# TMED10 – Transmembrane p24 trafficking protein 10 in Chlorocebus sabaeus

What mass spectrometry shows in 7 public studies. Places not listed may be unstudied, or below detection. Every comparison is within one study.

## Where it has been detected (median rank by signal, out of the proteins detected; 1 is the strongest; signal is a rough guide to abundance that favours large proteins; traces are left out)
  Vero E6 cells (Chlorocebus sabaeus with Severe acute respiratory syndrome coronavirus 2) — rank 450 of 2900 (6 studies, 210 to 2800)
  COS-7 cells — rank 960 of 7900 (1 study)
  Vero E6 cells — rank 2200 of 5100 (2 studies, 1100 to 3300)